Title: At1g31130 F28K20.6 protein in Arabidopsis thaliana

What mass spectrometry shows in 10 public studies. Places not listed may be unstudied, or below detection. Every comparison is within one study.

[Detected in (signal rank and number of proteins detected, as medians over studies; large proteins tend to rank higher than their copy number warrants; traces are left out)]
• root — rank 1700 of 7600 (3 studies, 1700 to 2400)
• seed — rank 4900 of 7800 (1 study)

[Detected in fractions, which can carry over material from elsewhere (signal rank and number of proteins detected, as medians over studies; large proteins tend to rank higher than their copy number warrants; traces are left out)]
• cultured cells, clathrin-coated vesicles — rank 390 of 3400 (1 study)
• seed, monosomes — rank 960 of 6300 (1 study)
• seed, polysomes — rank 950 of 5300 (1 study)
• root, plasma membrane — rank 1400 of 4800 (1 study)

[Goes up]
• ciaf1-1 mutant vs wild type Col-0, in leaves of mature rosette of Arabidopsis thaliana: 1.3-fold (n=2)
• pNHP1 line vs wild type, in leaves of 28-day-old Arabidopsis thaliana plants: 2.8-fold (n=3)
• pNHP2 line vs wild type, in leaves of 28-day-old Arabidopsis thaliana plants: 2.7-fold (n=3)
• nitrogen starvation vs control with nitrogen, in atg8 nine-gene mutant, in Arabidopsis thaliana plants: quantified only in atg8 N starvation (n=4)